F24G24.80 AT4g10280/F24G24_80, Arabidopsis thaliana

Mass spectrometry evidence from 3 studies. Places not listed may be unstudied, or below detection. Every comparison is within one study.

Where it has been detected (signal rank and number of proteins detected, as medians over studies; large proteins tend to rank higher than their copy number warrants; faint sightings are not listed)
seed: #3400 of 7800 (1 study)
whole plant: #4200 of 10000 (1 study)

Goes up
Cvi-0 vs Col-0, imbibed seeds, polysomal fraction — seeds of Arabidopsis thaliana accession Cvi-0 vs seeds of Arabidopsis thaliana accession Col-0 — 3.7x (n=3)